GALNT1 (Polypeptide N-acetylgalactosaminyltransferase), Sus scrofa

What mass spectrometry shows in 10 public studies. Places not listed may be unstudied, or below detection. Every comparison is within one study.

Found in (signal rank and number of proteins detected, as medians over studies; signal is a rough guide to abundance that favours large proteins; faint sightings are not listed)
* anterior pituitary cells	no. 800 of 6400 (1 study)
* pancreatic ductal organoids	no. 1700 of 8300 (1 study)
* endometrium	no. 1600 of 5100 (1 study)
* duodenum	no. 1600 of 3500 (1 study)
* cecum	no. 1700 of 3500 (1 study)
* proximal colon	no. 1800 of 3500 (1 study)
* stomach pylorus	no. 1800 of 3000 (1 study)
* distal colon	no. 2100 of 3200 (1 study)
* granulosa cells	no. 2300 of 3700 (2 studies, 2100 to 2400)
* pancreas	no. 4200 of 6500 (2 studies, 3800 to 4600)
* lung	no. 4200 of 6100 (1 study)

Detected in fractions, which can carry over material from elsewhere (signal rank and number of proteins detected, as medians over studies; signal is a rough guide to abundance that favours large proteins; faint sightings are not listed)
* gastric parietal cells, stimulation-associated vesicles	no. 470 of 2400 (1 study)